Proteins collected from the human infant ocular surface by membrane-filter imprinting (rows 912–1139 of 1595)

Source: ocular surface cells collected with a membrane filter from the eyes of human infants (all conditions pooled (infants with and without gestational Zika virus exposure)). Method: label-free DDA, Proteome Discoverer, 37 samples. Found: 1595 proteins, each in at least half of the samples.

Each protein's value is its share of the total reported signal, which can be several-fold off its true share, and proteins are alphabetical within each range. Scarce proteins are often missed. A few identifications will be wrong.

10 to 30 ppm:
gene_name,protein_id,protein_name
AIMP1,Q12904,Aminoacyl tRNA synthase complex-interacting multifunctional protein 1
AP2A1,O95782,AP-2 complex subunit alpha-1
ECH1,Q13011,"Delta(3,5)-Delta(2,4)-dienoyl-CoA isomerase, mitochondrial"
EIF3L,Q9Y262,Eukaryotic translation initiation factor 3 subunit L
EIF4B,P23588,Eukaryotic translation initiation factor 4B
HBG1,P69891,Hemoglobin subunit gamma-1
IDE,P14735,Insulin-degrading enzyme
IGHV3-49,A0A0A0MS15,Immunoglobulin heavy variable 3-49
IGLV4-69,A0A075B6H9,Immunoglobulin lambda variable 4-69
IPO5,O00410,Importin-5
LMO7,Q8WWI1,LIM domain only protein 7
LSM1,O15116,U6 snRNA-associated Sm-like protein LSm1
LYPLA2,O95372,Acyl-protein thioesterase 2
NACA,Q13765,Nascent polypeptide-associated complex subunit alpha
PACSIN2,Q9UNF0,Protein kinase C and casein kinase substrate in neurons protein 2
PEBP4,Q96S96,Phosphatidylethanolamine-binding protein 4
PFDN6,O15212,Prefoldin subunit 6
PHB2,Q99623,Prohibitin-2
PLBD1,Q6P4A8,Phospholipase B-like 1
PMM2,O15305,Phosphomannomutase 2
PPP1CA,P62136,Serine/threonine-protein phosphatase PP1-alpha catalytic subunit
PSMC1,P62191,26S proteasome regulatory subunit 4
PSMC5,P62195,26S proteasome regulatory subunit 8
RAB11FIP1,Q6WKZ4,Rab11 family-interacting protein 1
RPS6,P62753,Small ribosomal subunit protein eS6
SPTBN2,O15020,"Spectrin beta chain, non-erythrocytic 2"
STARD10,Q9Y365,START domain-containing protein 10
SUB1,P53999,Activated RNA polymerase II transcriptional coactivator p15
SYPL1,C9JYN0,"Isoform of Q16563, Synaptophysin-like protein 1"
TARS1,P26639,"Threonine--tRNA ligase 1, cytoplasmic"
UCHL3,P15374,Ubiquitin carboxyl-terminal hydrolase isozyme L3

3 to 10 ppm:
symbol,protein_id,description
AARS1,P49588,"Alanine--tRNA ligase, cytoplasmic"
ABI1,Q8IZP0,Abl interactor 1
ACLY,P53396,ATP-citrate synthase
AGL,P35573,Glycogen debranching enzyme
AHCYL2,Q96HN2,Adenosylhomocysteinase 3
AIMP2,Q13155,Aminoacyl tRNA synthase complex-interacting multifunctional protein 2
ALOX5AP,P20292,Arachidonate 5-lipoxygenase-activating protein
ANP32B,Q92688,Acidic leucine-rich nuclear phosphoprotein 32 family member B
ANXA9,O76027,Annexin A9
APEX1,P27695,DNA repair nuclease/redox regulator APEX1
ARF6,P62330,ADP-ribosylation factor 6
ARL3,P36405,ADP-ribosylation factor-like protein 3
ARMT1,Q9H993,Damage-control phosphatase ARMT1
ARRB1,P49407,Beta-arrestin-1
ATP5F1C,P36542,"ATP synthase F(1) complex subunit gamma, mitochondrial"
ATP5F1D,P30049,"ATP synthase F(1) complex subunit delta, mitochondrial"
ATP5PO,P48047,"ATP synthase peripheral stalk subunit OSCP, mitochondrial"
ATP6V1C1,P21283,V-type proton ATPase subunit C 1
BAIAP2,Q9UQB8,BAR/IMD domain-containing adapter protein 2
BCAP31,P51572,B-cell receptor-associated protein 31
BICDL2,A1A5D9,BICD family-like cargo adapter 2
BTD,P43251,Biotinidase
C1QBP,Q07021,"Complement component 1 Q subcomponent-binding protein, mitochondrial"
C6,P13671,Complement component C6
C8G,P07360,Complement component C8 gamma chain
CA2,P00918,Carbonic anhydrase 2
CAPN5,O15484,Calpain-5
CD177,Q8N6Q3,CD177 antigen
CD63,P08962,CD63 antigen
CFP,P27918,Properdin
CKAP4,Q07065,Cytoskeleton-associated protein 4
CLIC3,O95833,Chloride intracellular channel protein 3
CNBP,P62633,CCHC-type zinc finger nucleic acid binding protein
COASY,Q13057,Bifunctional coenzyme A synthase
COPB1,P53618,Coatomer subunit beta
COPB2,P35606,Coatomer subunit beta'
COPS2,P61201,COP9 signalosome complex subunit 2
COPS3,Q9UNS2,COP9 signalosome complex subunit 3
CPA4,Q9UI42,Carboxypeptidase A4
CRIP2,P52943,Cysteine-rich protein 2
CRYL1,Q9Y2S2,Lambda-crystallin homolog
CSNK2A1,P68400,Casein kinase II subunit alpha
CTSV,O60911,Cathepsin L2
DAG1,Q14118,Dystroglycan 1
DCUN1D1,Q96GG9,DCN1-like protein 1
DERA,Q9Y315,Deoxyribose-phosphate aldolase
DKK4,Q9UBT3,Dickkopf-related protein 4
DLD,P09622,"Dihydrolipoyl dehydrogenase, mitochondrial"
DUSP23,Q9BVJ7,Dual specificity protein phosphatase 23
EEF1E1,O43324,Eukaryotic translation elongation factor 1 epsilon-1
EHD3,Q9NZN3,EH domain-containing protein 3
EIF3CL,B5ME19,Eukaryotic translation initiation factor 3 subunit C-like protein
EIF3E,P60228,Eukaryotic translation initiation factor 3 subunit E
EIF3F,O00303,Eukaryotic translation initiation factor 3 subunit F
EIF3K,Q9UBQ5,Eukaryotic translation initiation factor 3 subunit K
EIF3M,Q7L2H7,Eukaryotic translation initiation factor 3 subunit M
EIF4H,Q15056,Eukaryotic translation initiation factor 4H
EIF5,P55010,Eukaryotic translation initiation factor 5
ENOPH1,Q9UHY7,Enolase-phosphatase E1
ERAP1,Q9NZ08,Endoplasmic reticulum aminopeptidase 1
ETFA,P13804,"Electron transfer flavoprotein subunit alpha, mitochondrial"
ETHE1,O95571,"Persulfide dioxygenase ETHE1, mitochondrial"
FAH,P16930,Fumarylacetoacetase
FASN,P49327,Fatty acid synthase
FBXO2,Q9UK22,F-box only protein 2
FKBP3,Q00688,Peptidyl-prolyl cis-trans isomerase FKBP3
FLII,Q13045,Protein flightless-1 homolog
FNTA,P49354,Protein farnesyltransferase/geranylgeranyltransferase type-1 subunit alpha
FUCA1,P04066,Tissue alpha-L-fucosidase
GALK1,P51570,Galactokinase
GALNT7,Q86SF2,N-acetylgalactosaminyltransferase 7
GAPVD1,Q14C86,GTPase-activating protein and VPS9 domain-containing protein 1
GBE1,Q04446,"1,4-alpha-glucan-branching enzyme"
GBP2,P32456,Guanylate-binding protein 2
GCNT3,O95395,"Beta-1,3-galactosyl-O-glycosyl-glycoprotein beta-1,6-N-acetylglucosaminyltransferase 3"
GLG1,Q92896,Golgi apparatus protein 1
GNG12,Q9UBI6,Guanine nucleotide-binding protein G(I)/G(S)/G(O) subunit gamma-12
GNPDA1,P46926,Glucosamine-6-phosphate deaminase 1
GPS1,Q13098,COP9 signalosome complex subunit 1
GSDMB,Q8TAX9,Gasdermin-B
GSTK1,Q9Y2Q3,Glutathione S-transferase kappa 1
HAL,P42357,Histidine ammonia-lyase
HBD,P02042,Hemoglobin subunit delta
HDGF,P51858,Hepatoma-derived growth factor
HK1,P19367,Hexokinase-1
HMGB2,P26583,High mobility group protein B2
HNRNPAB,D6RBZ0,"Isoform of Q99729, Heterogeneous nuclear ribonucleoprotein A/B"
HNRNPR,O43390,Heterogeneous nuclear ribonucleoprotein R
HNRNPUL2,Q1KMD3,Heterogeneous nuclear ribonucleoprotein U-like protein 2
HPRT1,P00492,Hypoxanthine-guanine phosphoribosyltransferase
HSD17B4,P51659,Peroxisomal multifunctional enzyme type 2
HTRA1,Q92743,Serine protease HTRA1
IARS1,P41252,"Isoleucine--tRNA ligase, cytoplasmic"
IFI44,Q8TCB0,Interferon-induced protein 44
IFIT3,O14879,Interferon-induced protein with tetratricopeptide repeats 3
IGHV4-28,A0A0C4DH34,Immunoglobulin heavy variable 4-28
IGHV5-51,A0A0C4DH38,Immunoglobulin heavy variable 5-51
IGLV9-49,A0A0B4J1Y8,Immunoglobulin lambda variable 9-49
ILF3,Q12906,Interleukin enhancer-binding factor 3
IMMT,Q16891,MICOS complex subunit MIC60
IPO7,O95373,Importin-7
ISG20,Q96AZ6,Interferon-stimulated gene 20 kDa protein
ISYNA1,Q9NPH2,Inositol-3-phosphate synthase 1
KARS1,Q15046,Lysine--tRNA ligase
KIF21A,Q7Z4S6,Kinesin-like protein KIF21A
LIMA1,Q9UHB6,LIM domain and actin-binding protein 1
LRRC47,Q8N1G4,Leucine-rich repeat-containing protein 47
LSP1,P33241,Lymphocyte-specific protein 1
MAN1A1,P33908,"Mannosyl-oligosaccharide 1,2-alpha-mannosidase IA"
MAPK9,P45984,Mitogen-activated protein kinase 9
MAPRE1,Q15691,Microtubule-associated protein RP/EB family member 1
MPI,P34949,Mannose-6-phosphate isomerase
MT1X,P80297,Metallothionein-1X
MYCBP,Q99417,c-Myc-binding protein
MYO1D,O94832,Unconventional myosin-Id
NCKAP1,Q9Y2A7,Nck-associated protein 1
NHERF2,Q15599,Na(+)/H(+) exchange regulatory cofactor NHE-RF2
NIF3L1,Q9GZT8,NIF3-like protein 1
NXN,Q6DKJ4,Nucleoredoxin
OAS2,P29728,2'-5'-oligoadenylate synthase 2
OGDH,Q02218,2-oxoglutarate dehydrogenase complex component E1
PADI4,Q9UM07,Protein-arginine deiminase type-4
PCBD1,P61457,Pterin-4-alpha-carbinolamine dehydratase
PCYOX1,Q9UHG3,Prenylcysteine oxidase 1
PDCD5,O14737,Programmed cell death protein 5
PFDN5,Q99471,Prefoldin subunit 5
PGLYRP1,O75594,Peptidoglycan recognition protein 1
PITPNA,Q00169,Phosphatidylinositol transfer protein alpha isoform
PLCD1,P51178,"1-phosphatidylinositol 4,5-bisphosphate phosphodiesterase delta-1"
PLOD1,Q02809,"Procollagen-lysine,2-oxoglutarate 5-dioxygenase 1"
PLXNB2,O15031,Plexin-B2
PPP1R12A,O14974,Protein phosphatase 1 regulatory subunit 12A
PPP3CA,Q08209,Protein phosphatase 3 catalytic subunit alpha
PPP6C,O00743,Serine/threonine-protein phosphatase 6 catalytic subunit
PSMB6,P28072,Proteasome subunit beta type-6
PSMC2,P35998,26S proteasome regulatory subunit 7
PSMC4,P43686,26S proteasome regulatory subunit 6B
PSMD10,O75832,26S proteasome non-ATPase regulatory subunit 10
PSMD14,O00487,26S proteasome non-ATPase regulatory subunit 14
PSMD8,P48556,26S proteasome non-ATPase regulatory subunit 8
PSMD9,O00233,26S proteasome non-ATPase regulatory subunit 9
QDPR,P09417,Dihydropteridine reductase
RAB18,Q9NP72,Ras-related protein Rab-18
RAB8A,P61006,Ras-related protein Rab-8A
RARRES1,P49788,Retinoic acid receptor responder protein 1
RBBP4,Q09028,Histone-binding protein RBBP4
RBBP9,O75884,Serine hydrolase RBBP9
RPL23,P62829,Large ribosomal subunit protein uL14
RPL24,P83731,Large ribosomal subunit protein eL24
RPL27,P61353,Large ribosomal subunit protein eL27
RPL8,P62917,Large ribosomal subunit protein uL2
RPL9,P32969,Large ribosomal subunit protein uL6
RPLP1,P05386,Large ribosomal subunit protein P1
RPN2,P04844,Dolichyl-diphosphooligosaccharide--protein glycosyltransferase subunit 2
RPS15A,P62244,Small ribosomal subunit protein uS8
RPS17,P08708,Small ribosomal subunit protein eS17
RUVBL1,Q9Y265,RuvB-like 1
SEC31A,O94979,Protein transport protein Sec31A
SERBP1,Q8NC51,SERPINE1 mRNA-binding protein 1
SERPINB13,Q9UIV8,Serpin B13
SERPINB8,P50452,Serpin B8
SFPQ,P23246,"Splicing factor, proline- and glutamine-rich"
SH3GLB1,Q9Y371,Endophilin-B1
SIL1,Q9H173,Nucleotide exchange factor SIL1
SMS,P52788,Spermine synthase
SNX18,Q96RF0,Sorting nexin-18
SNX3,O60493,Sorting nexin-3
SNX5,Q9Y5X3,Sorting nexin-5
SNX6,Q9UNH7,Sorting nexin-6
SOD3,P08294,Extracellular superoxide dismutase [Cu-Zn]
SRP14,P37108,Signal recognition particle 14 kDa protein
SSR4,P51571,Translocon-associated protein subunit delta
SUGT1,Q9Y2Z0,Protein SGT1 homolog
SWAP70,Q9UH65,Switch-associated protein 70
TBCB,Q99426,Tubulin-folding cofactor B
TES,Q9UGI8,Testin
TGM1,P22735,Protein-glutamine gamma-glutamyltransferase K
TOLLIP,Q9H0E2,Toll-interacting protein
TRIM25,Q14258,E3 ubiquitin/ISG15 ligase TRIM25
TTLL12,Q14166,Tubulin--tyrosine ligase-like protein 12
TUBB4A,P04350,Tubulin beta-4A chain
TUFM,P49411,"Elongation factor Tu, mitochondrial"
TXNDC5,Q8NBS9,Thioredoxin domain-containing protein 5
UBA7,P41226,Ubiquitin-like modifier-activating enzyme 7
UBQLN4,Q9NRR5,Ubiquilin-4
UBR4,Q5T4S7,E3 ubiquitin-protein ligase UBR4
UFM1,P61960,Ubiquitin-fold modifier 1
UPK1B,O75841,Uroplakin-1b
UQCR10,Q9UDW1,Cytochrome b-c1 complex subunit 9
UQCRH,P07919,"Cytochrome b-c1 complex subunit 6, mitochondrial"
USO1,O60763,General vesicular transport factor p115
VDAC2,P45880,Non-selective voltage-gated ion channel VDAC2
VPS26A,O75436,Vacuolar protein sorting-associated protein 26A
VPS29,Q9UBQ0,Vacuolar protein sorting-associated protein 29
VTA1,Q9NP79,Vacuolar protein sorting-associated protein VTA1 homolog
WFDC12,Q8WWY7,WAP four-disulfide core domain protein 12
YBX1,P67809,Y-box-binding protein 1